**Sus scrofa Ig-like domain-containing protein (A0A287ATT2)**

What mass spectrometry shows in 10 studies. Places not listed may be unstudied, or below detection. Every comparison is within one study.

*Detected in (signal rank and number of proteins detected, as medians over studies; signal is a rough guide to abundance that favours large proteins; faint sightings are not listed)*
breast: no. 28 of 2200 (1 study)
stomach pylorus: no. 39 of 3000 (1 study)
ileum: no. 55 of 3300 (1 study)
proximal colon: no. 58 of 3500 (1 study)
jejunum: no. 67 of 3500 (1 study)
jejunum (Sus scrofa domesticus with Porcine epidemic diarrhea virus): no. 73 of 1300 (1 study)
jejunum: no. 140 of 1300 (1 study)
duodenum: no. 220 of 3500 (1 study)
lung: no. 210 of 920 (1 study)
blood serum: no. 130 of 320 (1 study)
heart left ventricle: no. 520 of 3500 (1 study)
kidney: no. 550 of 3300 (1 study)
distal colon: no. 680 of 3200 (1 study)
skeletal muscle: no. 380 of 780 (1 study)
endometrium: no. 1600 of 5100 (1 study)

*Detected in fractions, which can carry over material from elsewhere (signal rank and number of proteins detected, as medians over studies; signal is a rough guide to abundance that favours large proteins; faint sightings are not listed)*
esophagus, decellularized extracellular matrix: no. 19 of 93 (1 study)
breast, decellularized extracellular matrix: no. 72 of 1300 (1 study)

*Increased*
PEDV infection vs uninfected control [jejunum of 7-day-old piglets]: 1.6x (n=7)